Title: Mitochondrial import inner membrane translocase subunit TIM17 (RHTO_06272) in Rhodotorula toruloides [M7XVM0]

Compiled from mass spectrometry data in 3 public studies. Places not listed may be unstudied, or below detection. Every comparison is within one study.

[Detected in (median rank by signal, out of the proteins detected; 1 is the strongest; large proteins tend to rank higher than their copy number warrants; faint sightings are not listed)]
cultured cells	#490 of 2800 (3 studies, 200 to 1300)

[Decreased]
Rhodotorula toruloides cells grown on xylose in batch bioreactors; 120 h stationary phase vs 48 h exponential phase: 1.5-fold (n=3)
Rhodotorula toruloides CCT 7815 cells grown in batch bioreactors in chemically defined mineral medium; xylose vs glucose as carbon source, exponential phase: 4.3-fold (n=2)